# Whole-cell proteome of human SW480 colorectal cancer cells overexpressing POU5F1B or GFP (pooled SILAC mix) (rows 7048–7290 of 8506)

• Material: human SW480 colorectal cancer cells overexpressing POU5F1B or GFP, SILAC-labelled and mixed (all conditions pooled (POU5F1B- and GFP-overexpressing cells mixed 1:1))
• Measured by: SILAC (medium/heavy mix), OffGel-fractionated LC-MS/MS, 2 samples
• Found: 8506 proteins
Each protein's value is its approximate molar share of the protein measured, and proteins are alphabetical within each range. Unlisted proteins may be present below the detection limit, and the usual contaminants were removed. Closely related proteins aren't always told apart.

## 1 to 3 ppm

| symbol | protein id |
| --- | --- |
| ABHD13 | Q7L211 |
| ACAD10 | Q6JQN1 |
| ACD | Q96AP0 |
| ADAT3 | Q96EY9 |
| AHR | P35869 |
| ALKBH8 | Q96BT7 |
| ALMS1 | Q8TCU4 |
| ANK3 | Q12955 |
| ANKRD10 | Q9NXR5 |
| ANKRD11 | Q6UB99 |
| ANKRD50 | Q9ULJ7 |
| ANXA9 | O76027 |
| AOC1 | P19801 |
| APBB1 | O00213 |
| ARID4A | P29374 |
| ARL13B | Q3SXY8 |
| ARMCX5 | Q6P1M9 |
| ATF6 | P18850 |
| ATF6B | Q99941 |
| ATP13A2 | Q9NQ11 |
| ATP23 | Q9Y6H3 |
| B9D1 | Q9UPM9 |
| BAMBI | Q13145 |
| BNIP2 | Q12982 |
| BPGM | P07738 |
| BRWD1 | Q9NSI6 |
| C11orf52 | Q96A22 |
| C2orf76 | Q3KRA6 |
| C6orf47 | O95873 |
| C6orf89 | Q6UWU4 |
| CA8 | P35219 |
| CABIN1 | Q9Y6J0 |
| CACNA2D1 | P54289 |
| CAPN15 | O75808 |
| CARD10 | Q9BWT7 |
| CASP4 | P49662 |
| CCDC102A | Q96A19 |
| CCDC14 | Q49A88 |
| CCDC71 | Q8IV32 |
| CCNYL1 | Q8N7R7 |
| CCSAP | Q6IQ19 |
| CDC45 | O75419 |
| CDH1 | P12830 |
| CEP135 | Q66GS9 |
| CEP63 | Q96MT8 |
| CFAP410 | O43822 |
| CHML | P26374 |
| CHST12 | Q9NRB3 |
| CLOCK | O15516 |
| CLUAP1 | Q96AJ1 |
| CPXM1 | Q96SM3 |
| CRYBG3 | Q68DQ2 |
| CXCR4 | P61073 |
| CYB5D2 | Q8WUJ1 |
| DAB2IP | Q5VWQ8 |
| DCAF5 | Q96JK2 |
| DNAJC6 | O75061 |
| DOCK6 | Q96HP0 |
| DTD2 | Q96FN9 |
| DYM | Q7RTS9 |
| E2F1 | Q01094 |
| EGFLAM | Q63HQ2 |
| EHD2 | Q9NZN4 |
| ENC1 | O14682 |
| EPHA1 | P21709 |
| EURL | Q9NYK6 |
| F13A1 | P00488 |
| FABP1 | P07148 |
| FAM131B | Q86XD5 |
| FAM76A | Q8TAV0 |
| FAM8A1 | Q9UBU6 |
| FAT3 | Q8TDW7 |
| FBXL15 | Q9H469 |
| FBXO5 | Q9UKT4 |
| FBXO9 | Q9UK97 |
| FEM1B | Q9UK73 |
| FIZ1 | Q96SL8 |
| FMN1 | Q68DA7 |
| FOXO3 | O43524 |
| FZR1 | Q9UM11 |
| GCAT | O75600 |
| GNB5 | O14775 |
| GON4L | Q3T8J9 |
| GPATCH2 | Q9NW75 |
| GPCPD1 | Q9NPB8 |
| GRAMD1A | Q96CP6 |
| GRID2 | O43424 |
| GTF2IRD1 | Q9UHL9 |
| GYG2 | O15488 |
| HOMEZ | Q8IX15 |
| ICA1 | Q05084 |
| IFIH1 | Q9BYX4 |
| IFT122 | Q9HBG6 |
| IFT43 | Q96FT9 |
| IFT88 | Q13099 |
| IQSEC2 | Q5JU85 |
| KBTBD6/KBTBD7 | Q86V97 |
| KCTD17 | Q8N5Z5 |
| KCTD3 | Q9Y597 |
| KCTD7 | Q96MP8 |
| KDELR2 | P33947 |
| KIF13A | Q9H1H9 |
| KLHL12 | Q53G59 |
| KLRG2 | A4D1S0 |
| KMT2B | Q9UMN6 |
| LIMCH1 | Q9UPQ0 |
| LIPT1 | Q9Y234 |
| LMTK2 | Q8IWU2 |
| LRIG1 | Q96JA1 |
| LRP5 | O75197 |
| LRP8 | Q14114 |
| MAML2 | Q8IZL2 |
| MANEAL | Q5VSG8 |
| MAP3K11 | Q16584 |
| MAP3K6 | O95382 |
| MAPKAPK5 | Q8IW41 |
| MDK | P21741 |
| METTL18 | O95568 |
| MIER2 | Q8N344 |
| MIS18BP1 | Q6P0N0 |
| MKS1 | Q9NXB0 |
| MLLT6 | P55198 |
| MRM1 | Q6IN84 |
| MTFR2 | Q6P444 |
| MTUS2 | Q5JR59 |
| MYH7B | A7E2Y1 |
| MYO5B | Q9ULV0 |
| N4BP2L2 | Q92802 |
| NACC2 | Q96BF6 |
| NAGPA | Q9UK23 |
| NCOA2 | Q15596 |
| NCR3LG1 | Q68D85 |
| NEIL1 | Q96FI4 |
| NFATC3 | Q12968 |
| NRBP2 | Q9NSY0 |
| NTHL1 | P78549 |
| NUDT6 | P53370 |
| PAAT | Q9H8K7 |
| PADI3 | Q9ULW8 |
| PEX26 | Q7Z412 |
| PHF20 | Q9BVI0 |
| PJA1 | Q8NG27 |
| PJA2 | O43164 |
| PKNOX1 | P55347 |
| PLEKHA1 | Q9HB21 |
| PLEKHN1 | Q494U1 |
| PLXND1 | Q9Y4D7 |
| POLM | Q9NP87 |
| POLR2M/MYZAP | P0CAP2 |
| POMGNT1 | Q8WZA1 |
| PPIP5K1 | Q6PFW1 |
| PPP3CB | P16298 |
| PRADC1 | Q9BSG0 |
| PRR36 | Q9H6K5 |
| PUS10 | Q3MIT2 |
| RBAK | Q9NYW8 |
| RC3H2 | Q9HBD1 |
| RGL2 | O15211 |
| RIC8B | Q9NVN3 |
| RLF | Q13129 |
| RNF167 | Q9H6Y7 |
| RNF168 | Q8IYW5 |
| ROGDI | Q9GZN7 |
| RUSC1 | Q9BVN2 |
| S100A14 | Q9HCY8 |
| SCAI | Q8N9R8 |
| SCAP | Q12770 |
| SCD5 | Q86SK9 |
| SDC1 | P18827 |
| SERAC1 | Q96JX3 |
| SERINC5 | Q86VE9 |
| SGO1 | Q5FBB7 |
| SHARPIN | Q9H0F6 |
| SIX5 | Q8N196 |
| SLC12A6 | Q9UHW9 |
| SLC25A14 | O95258 |
| SLC27A1 | Q6PCB7 |
| SLC35B1 | P78383 |
| SLC39A10 | Q9ULF5 |
| SLC46A1 | Q96NT5 |
| SNAP47 | Q5SQN1 |
| SNRNP48 | Q6IEG0 |
| SOX4/SOX11 | Q06945 |
| SP6 | Q3SY56 |
| SPIN2B/SPIN2A | Q9BPZ2 |
| SPIRE1 | Q08AE8 |
| SS18L2 | Q9UHA2 |
| SSX2IP | Q9Y2D8 |
| STAT5A | P42229 |
| STEAP3 | Q658P3 |
| STK25 | O00506 |
| STOM | P27105 |
| SUPT3H | O75486 |
| TAB3 | Q8N5C8 |
| TAF1C | Q15572 |
| TANGO6 | Q9C0B7 |
| TBC1D1 | Q86TI0 |
| TBX3 | O15119 |
| TCF7L2 | Q9NQB0 |
| TGDS | O95455 |
| TGFBR2 | P37173 |
| THTPA | Q9BU02 |
| THUMPD2 | Q9BTF0 |
| TIAM1 | Q13009 |
| TINAGL1 | Q9GZM7 |
| TINF2 | Q9BSI4 |
| TLE1/TLE4 | Q04724 |
| TMCC1 | O94876 |
| TMEM14B/TMEM14DP | Q9NUH8 |
| TMEM168 | Q9H0V1 |
| TNFRSF10D | Q9UBN6 |
| TOMM40L | Q969M1 |
| TPRG1L | Q5T0D9 |
| TRAF4 | Q9BUZ4 |
| TRAF7 | Q6Q0C0 |
| TRIM44 | Q96DX7 |
| TRPC4AP | Q8TEL6 |
| TYMP | P19971 |
| UBE2Q2 | Q8WVN8 |
| UGGT2 | Q9NYU1 |
| USP30 | Q70CQ3 |
| USP38 | Q8NB14 |
| WDFY2 | Q96P53 |
| WNK2 | Q9Y3S1 |
| WWC1 | Q8IX03 |
| ZBTB14 | O43829 |
| ZBTB7B | O15156 |
| ZC3H11B | A0A1B0GTU1 |
| ZC3H12A | Q5D1E8 |
| ZFAND5 | O76080 |
| ZFPM1 | Q8IX07 |
| ZHX3 | Q9H4I2 |
| ZMAT5 | Q9UDW3 |
| ZNF131 | P52739 |
| ZNF24 | P17028 |
| ZNF267 | Q14586 |
| ZNF367 | Q7RTV3 |
| ZNF444 | Q8N0Y2 |
| ZNF552 | Q9H707 |
| ZNF566 | Q969W8 |
| ZNRF3 | Q9ULT6 |
| ZSCAN21 | Q9Y5A6 |
| ZZZ3 | Q8IYH5 |